Title: Sorting nexin-2 (SNX2), Homo sapiens [O60749] (entries 1 to 263 of 1052)

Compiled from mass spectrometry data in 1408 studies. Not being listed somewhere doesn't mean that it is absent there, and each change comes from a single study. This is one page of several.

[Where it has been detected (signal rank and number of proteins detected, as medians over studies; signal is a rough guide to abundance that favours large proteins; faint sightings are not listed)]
trophoblast stem cells [no. 300 of 5200 (2 studies, 190 to 400)]
ACH-3P cells [no. 230 of 2600 (1 study)]
LPS141 cells [no. 360 of 6600 (1 study)]
synovial membrane [no. 380 of 7000 (1 study)]
mammary epithelial and breast cancer cell lines [no. 310 of 4300 (1 study)]
microglia [no. 420 of 7200 (1 study)]
pericytes (Homo sapiens with Severe acute respiratory syndrome coronavirus 2) [no. 420 of 6500 (1 study)]
pericytes (Homo sapiens with Human immunodeficiency virus 1 with Severe acute respiratory syndrome coronavirus 2) [no. 430 of 6500 (1 study)]
iPSC-derived microglia [no. 370 of 4800 (4 studies, 300 to 530)]
mitral valve [no. 300 of 3000 (1 study)]
BeWo b30 cells [no. 350 of 4000 (1 study)]
naive B cells [no. 320 of 3300 (2 studies, 270 to 380)]
low-grade serous ovarian carcinoma cell lines [no. 420 of 5500 (1 study)]
macrophages [no. 340 of 3600 (2 studies, 280 to 410)]
osteoblasts [no. 480 of 7100 (1 study)]
testis [no. 440 of 5700 (1 study)]
spleen [no. 330 of 3200 (1 study)]
RMG-1 cells [no. 300 of 2500 (1 study)]
LGG275 astrocytoma cells [no. 430 of 5300 (1 study)]
IGROV1 cells [no. 440 of 5200 (1 study)]
metastatic pancreatic ductal adenocarcinoma tumor [no. 540 of 7000 (1 study)]
lentoid bodies [no. 610 of 8700 (1 study)]
pericytes [no. 530 of 6500 (1 study)]
iPSC-derived macrophages [no. 440 of 4500 (4 studies, 190 to 770)]
LS1034 cells [no. 600 of 7900 (1 study)]
pleura [no. 500 of 5500 (1 study)]
1321N1 cells [no. 710 of 11000 (1 study)]
patient-derived tumoroids [no. 560 of 6600 (1 study)]
KM12L4a cells [no. 520 of 5600 (1 study)]
chronic lymphocytic leukemia cells [no. 430 of 3800 (3 studies, 330 to 510)]
HK-2 cells (Homo sapiens with Severe acute respiratory syndrome coronavirus 2) [no. 460 of 4300 (1 study)]
ovarian carcinoma [no. 460 of 4400 (1 study)]
NALM-6 cells [no. 660 of 8100 (1 study)]
mammary xenograft tumor (Homo sapiens with Mus musculus) [no. 670 of 8100 (1 study)]
Caco-2 cells (Homo sapiens with Severe acute respiratory syndrome coronavirus 2) [no. 530 of 5100 (4 studies, 460 to 650)]
monocyte-derived dendritic cells [no. 340 of 2100 (1 study)]
luminal progenitor cells [no. 570 of 5800 (1 study)]
MD55A3 cells [no. 680 of 7700 (1 study)]
mature monocyte-derived dendritic cells [no. 480 of 3800 (1 study)]
Ewing sarcoma xenograft tumors (Homo sapiens with Mus musculus) [no. 580 of 5600 (1 study)]
monocyte-derived macrophages [no. 490 of 3900 (10 studies, middle half 300 to 880)]
CD34+ hematopoietic stem/progenitor cells [no. 670 of 7000 (1 study)]
U1 cells (Homo sapiens with Human immunodeficiency virus 1) [no. 650 of 6400 (1 study)]
mesangial cells [no. 680 of 6800 (1 study)]
SNU-423 cells [no. 670 of 6600 (1 study)]
BT-549 cells [no. 630 of 5900 (4 studies, 420 to 1200)]
embryoid bodies [no. 710 of 7200 (1 study)]
intermediate monocytes [no. 540 of 4100 (1 study)]
kidney cortex [no. 470 of 3100 (3 studies, 460 to 640)]
trophectoderm-like cells [no. 780 of 8600 (1 study)]
naive pluripotent stem cells [no. 560 of 4300 (1 study)]
placenta barrier model [no. 710 of 7000 (1 study)]
mature monocyte-derived dendritic cells (Homo sapiens with human herpesvirus 1) [no. 520 of 3800 (1 study)]
kidney tubulointerstitium [no. 710 of 6800 (1 study)]
HFFF2 cells (Homo sapiens with Human betaherpesvirus 5) [no. 720 of 6800 (1 study)]
AC16 cells (Homo sapiens with Severe acute respiratory syndrome coronavirus 2) [no. 580 of 4400 (1 study)]
monocyte-derived mature dendritic cells [no. 550 of 3900 (1 study)]
osteosarcoma cells [no. 750 of 7100 (1 study)]
pancreatic stroma [no. 650 of 5300 (1 study)]
glioblastoma tumor [no. 500 of 3100 (1 study)]
monocyte-derived mature dendritic cells (Homo sapiens with Human alphaherpesvirus 1) [no. 570 of 3900 (1 study)]
dermal microvascular endothelial cells [no. 740 of 6700 (2 studies, 580 to 910)]
mature monocyte-derived dendritic cells (Homo sapiens with human herpesvirus 2) [no. 570 of 3800 (1 study)]
transplanted colon organoids [no. 640 of 4700 (1 study)]
SEM cells [no. 840 of 8100 (1 study)]
Caco-2 cells [no. 650 of 4900 (6 studies, 480 to 780)]
MEL202 R625G-DEG cells [no. 830 of 7900 (1 study)]
SGBS preadipocytes [no. 480 of 2600 (1 study)]
bone marrow stromal stem cells [no. 570 of 3700 (1 study)]
Huh7 cells (Homo sapiens with SARS coronavirus) [no. 760 of 6500 (1 study)]
LX-2 cells [no. 810 of 7300 (2 studies, 750 to 860)]
Hs 578T cells [no. 710 of 5600 (2 studies, 570 to 850)]
stem cell-derived cerebral organoids [no. 710 of 5600 (1 study)]
THP-1 cells (Homo sapiens with Semliki Forest virus) [no. 670 of 4900 (1 study)]
colon goblet cells [no. 780 of 6800 (1 study)]
NCI-H1568 cells [no. 810 of 7200 (1 study)]
OCI-Ly1 cells [no. 850 of 7900 (1 study)]
AGS cells [no. 700 of 5300 (3 studies, 690 to 1000)]
LS180 cells [no. 1000 of 11000 (1 study)]
adrenal gland [no. 770 of 6300 (3 studies, 700 to 1700)]
circulating osteoprogenitor cells [no. 520 of 2900 (1 study)]
Flp-In 293 cells [no. 860 of 7700 (1 study)]
CD4+CCR6+ T cells [no. 700 of 5000 (1 study)]
hepatocyte-like cells [no. 570 of 3300 (1 study)]
GSC456 glioblastoma stem cells [no. 840 of 7000 (1 study)]
lymphoblastoid cells [no. 600 of 3600 (2 studies, 590 to 620)]
kidney tubular epithelial cells [no. 970 of 9200 (1 study)]
MNT-1 cells [no. 770 of 5800 (2 studies, 620 to 920)]
peripheral blood mononuclear cells [no. 780 of 5900 (5 studies, 470 to 1400)]
AML cells [no. 780 of 5800 (4 studies, 550 to 1500)]
SKOV3-IP1 cells [no. 810 of 6300 (1 study)]
SK-MEL-28 cells [no. 850 of 7000 (2 studies, 660 to 1000)]
293T cells (Homo sapiens with Severe acute respiratory syndrome coronavirus 2) [no. 890 of 7600 (1 study)]
Huh7 cells (Homo sapiens with Severe acute respiratory syndrome coronavirus 2) [no. 790 of 5900 (2 studies, 330 to 1200)]
peripheral blood leukocytes [no. 660 of 4100 (1 study)]
iPSC-derived myoblasts [no. 780 of 5700 (1 study)]
A1847 cells [no. 680 of 4400 (1 study)]
ovarian tumor [no. 890 of 7300 (3 studies, 810 to 1100)]
HFFF2 cells [no. 850 of 6700 (1 study)]
PNT1A cells [no. 760 of 5300 (1 study)]
tumor [no. 830 of 6200 (1 study)]
Ewing sarcoma cells [no. 900 of 7300 (1 study)]
GAMG cells [no. 890 of 7000 (2 studies, 700 to 1100)]
OVSAHO cells [no. 750 of 5000 (1 study)]
2102Ep cells [no. 600 of 3200 (1 study)]
KM12C cells [no. 880 of 6800 (1 study)]
Panc 10.05 cells [no. 790 of 5500 (1 study)]
endometrial organoids [no. 350 of 1100 (1 study)]
cortical organoids [no. 750 of 4800 (5 studies, 470 to 1300)]
hepatic progenitor cells [no. 630 of 3400 (1 study)]
maternal-fetal contact region [no. 380 of 1200 (1 study)]
breast tumor [no. 660 of 3700 (8 studies, middle half 570 to 1300)]
H1299 cells [no. 930 of 7300 (3 studies, 900 to 1200)]
SaOS-2 cells [no. 800 of 5400 (2 studies, 790 to 810)]
monocyte-derived mature dendritic cells (Homo sapiens with Human alphaherpesvirus 2) [no. 680 of 3900 (1 study)]
THP-1 cells (Homo sapiens with Mycobacterium marinum) [no. 600 of 3100 (1 study)]
iPSC-derived cardioids [no. 740 of 4600 (1 study)]
THP-1 macrophages [no. 690 of 4000 (10 studies, middle half 560 to 770)]
lung adenocarcinoma cells [no. 930 of 7100 (2 studies, 380 to 1500)]
NCM460 cells [no. 410 of 1300 (1 study)]
retinal pigment epithelium [no. 940 of 7100 (1 study)]
blastocyst [no. 840 of 5800 (1 study)]
bone marrow leukemic blasts [no. 520 of 2200 (1 study)]
TEX cells [no. 910 of 6800 (1 study)]
kidney tubules [no. 780 of 5000 (1 study)]
embryo [no. 390 of 1200 (1 study)]
infrarenal aorta [no. 540 of 2300 (1 study)]
HEK293T cells (Homo sapiens with Severe acute respiratory syndrome coronavirus 2) [no. 820 of 5200 (1 study)]
placental villi (Homo sapiens with Zika virus) [no. 640 of 3200 (1 study)]
podocytes [no. 580 of 2700 (2 studies, 490 to 680)]
MM.1S cells [no. 830 of 5400 (7 studies, 680 to 1500)]
honeycomb cyst airway [no. 680 of 3500 (1 study)]
QBI-293 cells [no. 950 of 7000 (1 study)]
prefrontal cortex [no. 820 of 5100 (2 studies, 680 to 950)]
KM12SM cells [no. 940 of 6700 (1 study)]
synovial fibroblasts [no. 890 of 6000 (1 study)]
MV4-11 cells [no. 910 of 6300 (6 studies, 630 to 1600)]
breast [no. 750 of 4200 (4 studies, 610 to 1800)]
VL-17A cells [no. 900 of 6100 (1 study)]
UM-UC-3 cells [no. 740 of 4100 (2 studies, 590 to 890)]
U937 cells [no. 880 of 5800 (5 studies, 660 to 1400)]
leukemic stem/progenitor cells [no. 1000 of 7800 (1 study)]
H9 embryonic stem cells [no. 790 of 4600 (1 study)]
pancreatic tumor [no. 830 of 5100 (4 studies, 680 to 990)]
LN-229 cells [no. 520 of 2000 (2 studies, 480 to 560)]
NIH:OVCAR-3 cells [no. 820 of 4900 (1 study)]
Huh7 cells (Homo sapiens with MERS coronavirus) [no. 970 of 6900 (1 study)]
midbrain organoids [no. 780 of 4400 (2 studies, 730 to 820)]
HEK293T cells [no. 840 of 5100 (46 studies, middle half 680 to 1200)]
T-ALL cells [no. 820 of 4800 (2 studies, 770 to 860)]
placental villi [no. 670 of 3200 (1 study)]
oral squamous cell carcinoma [no. 800 of 4600 (1 study)]
RKO cells [no. 860 of 5200 (9 studies, middle half 710 to 1200)]
kidney [no. 650 of 3000 (9 studies, middle half 570 to 740)]
SW480 and SW620 cells [no. 720 of 3700 (1 study)]
A2780 cells [no. 930 of 6100 (4 studies, 780 to 1200)]
stem cell-derived cardiomyocyte aggregates [no. 750 of 4000 (1 study)]
293T cells [no. 870 of 5400 (2 studies, 850 to 900)]
Calu-3 cells (Homo sapiens with Severe acute respiratory syndrome coronavirus 2) [no. 1000 of 7400 (4 studies, 520 to 1300)]
adipose tissue mast cells [no. 660 of 3000 (1 study)]
CaOV3 cells [no. 850 of 5000 (1 study)]
THP-1 cells [no. 800 of 4400 (20 studies, middle half 710 to 950)]
LNCaP AI cells [no. 990 of 6700 (1 study)]
brainstem organoids [no. 660 of 3000 (1 study)]
UPMD2 cells [no. 680 of 3200 (1 study)]
giant cell tumor of bone cells [no. 1000 of 7000 (1 study)]
A549-hACE2 cells [no. 1000 of 6700 (1 study)]
Kasumi-1 cells [no. 790 of 4200 (3 studies, 400 to 1000)]
kidney organoids [no. 760 of 3800 (2 studies, 520 to 990)]
colon [no. 810 of 4300 (9 studies, middle half 700 to 1300)]
endothelial cells [no. 810 of 4300 (1 study)]
iPSC-derived astrocytes (Homo sapiens with JC polyomavirus) [no. 1100 of 7600 (1 study)]
JHOC-5 cells [no. 1000 of 6900 (2 studies, 750 to 1300)]
HAP1 cells [no. 1000 of 7100 (11 studies, middle half 920 to 1300)]
SNU-C5 cells (Homo sapiens with Escherichia coli) [no. 1200 of 9100 (1 study)]
A549 cells (Homo sapiens with Influenza A virus) [no. 1000 of 7100 (4 studies, 780 to 2100)]
cancer cell lines [no. 1000 of 6900 (2 studies, 560 to 1500)]
pancreatic neuroendocrine neoplasm [no. 1000 of 7000 (1 study)]
RS4;11 cells [no. 960 of 5800 (1 study)]
ileum [no. 740 of 3500 (1 study)]
H4 neuroglioma cells [no. 740 of 3500 (1 study)]
memory T cells [no. 930 of 5500 (1 study)]
H441 cells [no. 1100 of 7600 (3 studies, 1000 to 1500)]
mobilized peripheral blood CD34+ cells [no. 1100 of 8300 (1 study)]
induced pluripotent stem cells [no. 1100 of 7000 (20 studies, middle half 810 to 1700)]
Hep3B2.1-7 cells [no. 1000 of 6600 (1 study)]
Flp-In T-REx 293 cells [no. 1200 of 8300 (1 study)]
MEG-01 cells [no. 1100 of 7300 (2 studies, 1000 to 1100)]
iPSC-derived neuronal cells [no. 1100 of 7600 (1 study)]
meningioma [no. 510 of 1600 (2 studies, 460 to 560)]
SK-N-SH cells (Homo sapiens with Severe acute respiratory syndrome coronavirus 2) [no. 870 of 4600 (1 study)]
lung tumor [no. 880 of 4700 (5 studies, 640 to 1100)]
OECM-1 cells [no. 1000 of 6700 (1 study)]
thyroid gland [no. 810 of 4000 (3 studies, 670 to 910)]
SK-N-BE(2) cells [no. 1000 of 6600 (2 studies, 640 to 1400)]
skin-derived mast cells [no. 820 of 4100 (1 study)]
A549 cells (Homo sapiens with Simian adenovirus Y25 with Severe acute respiratory syndrome coronavirus 2) [no. 1000 of 6400 (1 study)]
PSN1 cells [no. 1200 of 8900 (1 study)]
T47D cells [no. 840 of 4300 (8 studies, middle half 790 to 1100)]
A549-hACE2 cells (Homo sapiens with Severe acute respiratory syndrome coronavirus 2) [no. 1100 of 6700 (1 study)]
intrahepatic cholangiocarcinoma cell lines [no. 660 of 2700 (1 study)]
pancreatic β-like cell spheroids [no. 630 of 2400 (1 study)]
OKF6/TERT1 cells [no. 830 of 4100 (1 study)]
CHP-212 cells [no. 560 of 1900 (1 study)]
neural stem cell spheroids [no. 670 of 2600 (1 study)]
MRC-5 cells [no. 890 of 4700 (2 studies, 830 to 960)]
UMRC-2 cells [no. 640 of 2400 (1 study)]
fibroblasts (Homo sapiens with human cytomegalovirus) [no. 1100 of 6600 (1 study)]
iPSC-derived dopaminergic neurons [no. 1200 of 8800 (1 study)]
melanoma tumor [no. 680 of 2700 (1 study)]
bladder cancer cell lines [no. 910 of 4900 (1 study)]
NCI-H1650 cells [no. 760 of 3300 (1 study)]
JeKo-1 cells [no. 980 of 5500 (1 study)]
MCF7-TR cells [no. 740 of 3100 (1 study)]
ES-2 cells [no. 920 of 4800 (1 study)]
SNU-C5 cells [no. 1200 of 8000 (1 study)]
coronary artery endothelial cells [no. 910 of 4700 (3 studies, 780 to 1800)]
skin mast cells [no. 720 of 2900 (1 study)]
meibomian gland carcinoma cells [no. 810 of 3800 (1 study)]
ovarian clear cell carcinoma cells [no. 1000 of 6100 (1 study)]
ME-1 cells [no. 1000 of 5800 (1 study)]
pancreatic tumor stroma [no. 580 of 1900 (1 study)]
HCCLM3 cells [no. 1000 of 5800 (1 study)]
teratoma [no. 780 of 3400 (1 study)]
iPSC-derived neural cells [no. 1200 of 8300 (1 study)]
monocytes [no. 720 of 2900 (4 studies, 530 to 750)]
cerebral organoids [no. 990 of 5400 (9 studies, middle half 560 to 1300)]
Merkel cell carcinoma xenograft tumor (Homo sapiens with Mus musculus) [no. 1400 of 11000 (1 study)]
epithelium overlying fibroblastic foci [no. 680 of 2500 (1 study)]
NCI-H929 cells [no. 1200 of 8500 (1 study)]
ARPE-19 cells [no. 1100 of 6600 (2 studies, 890 to 1300)]
upper respiratory tract swabs (Homo sapiens with Severe acute respiratory syndrome coronavirus 2) [no. 470 of 1200 (1 study)]
lung microvascular endothelial cells [no. 920 of 4600 (1 study)]
hESC-derived organoids [no. 1100 of 7200 (1 study)]
SW480 cells [no. 1100 of 6700 (8 studies, middle half 970 to 1500)]
92-1 cells [no. 740 of 2900 (1 study)]
HBEC3-KT cells [no. 930 of 4600 (1 study)]
blood platelets [no. 690 of 2600 (4 studies, 540 to 1000)]
OCI-AML5 cells [no. 1000 of 5900 (1 study)]
bronchoalveolar lavage fluid [no. 590 of 1800 (3 studies, 570 to 1100)]
MRC-5 cells (Homo sapiens with Simian adenovirus Y25 with Severe acute respiratory syndrome coronavirus 2) [no. 1100 of 5900 (1 study)]
iPSC-derived podocytes [no. 800 of 3400 (1 study)]
NB1 cells [no. 1300 of 8300 (2 studies, 880 to 1600)]
pancreatic duct-like organoids [no. 990 of 5200 (2 studies, 910 to 1100)]
KMS-34 cells [no. 940 of 4700 (1 study)]
WM239A cells [no. 1200 of 7200 (1 study)]
ovary [no. 830 of 3600 (2 studies, 780 to 880)]
DAOY cells [no. 1100 of 5900 (2 studies, 990 to 1100)]
right atrium [no. 1000 of 5200 (2 studies, 930 to 1100)]
ocular surface [no. 550 of 1600 (1 study)]
A549-ACE2 cells (Homo sapiens with Severe acute respiratory syndrome coronavirus 2) [no. 1000 of 5700 (3 studies, 1000 to 1800)]
PC-3 cells [no. 1000 of 5200 (9 studies, middle half 840 to 1500)]
A549 cells [no. 1100 of 6200 (29 studies, middle half 760 to 1400)]
monocytes (Homo sapiens with Zika virus) [no. 740 of 2800 (1 study)]
neural progenitor cells [no. 1100 of 5700 (5 studies, 450 to 2100)]
B cells [no. 750 of 2900 (3 studies, 360 to 1500)]
prostate cancer organoids [no. 1200 of 7100 (1 study)]
bone marrow reticulocytes [no. 580 of 1700 (1 study)]
naive T cells [no. 1000 of 5400 (1 study)]
nasal epithelium ALI culture (Homo sapiens with Severe acute respiratory syndrome coronavirus 2) [no. 920 of 4300 (1 study)]
imBMEP-A cells [no. 830 of 3500 (1 study)]
right atrial appendage [no. 880 of 3900 (1 study)]
iPSC-derived retinal pigment epithelium [no. 1200 of 7600 (1 study)]